## Q6BET1 (Hexokinase), Caenorhabditis elegans

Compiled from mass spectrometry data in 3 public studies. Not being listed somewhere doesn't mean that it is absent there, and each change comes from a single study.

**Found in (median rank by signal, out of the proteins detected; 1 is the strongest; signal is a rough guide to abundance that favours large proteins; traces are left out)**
- whole animal; no. 2900 of 4300 (1 study)
- whole organism; no. 3500 of 5300 (1 study)

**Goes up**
- day 6 vs day 0, wild type — insoluble protein aggregates from Caenorhabditis elegans — 1.5x (n=3)
- vhl-1(ok161) mutant vs wild type — young adult Caenorhabditis elegans worms — 2.2x (n=3)